BP2231 – Exported protein in Bordetella pertussis

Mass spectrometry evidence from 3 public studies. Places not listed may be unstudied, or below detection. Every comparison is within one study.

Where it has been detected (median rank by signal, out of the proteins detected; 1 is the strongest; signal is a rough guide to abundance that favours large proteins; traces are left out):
• cultured cells — no. 860 of 1400 (1 study)

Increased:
• Bordetella pertussis Tohama I cultured in Steiner-Scholte medium | hfq deletion vs wild type, both in iron-depleted medium | 4.7x (n=4)
• Bordetella pertussis Tohama I cultured in Steiner-Scholte medium | iron-depleted vs iron-replete medium, hfq mutant | quantified only in hfq mutant iron-depleted (n=4)

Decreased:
• TCA-precipitated culture supernatant of Bordetella pertussis Tohama I grown in Stainer-Scholte medium | JN1 rplN 5'-UTR mutant vs wild type | 6.8x (n=3)
• Bordetella pertussis Tohama I cells grown in Stainer-Scholte medium | 50 mM MgSO4 modulating conditions vs non-modulating conditions, in wild type | 4.2x (n=5)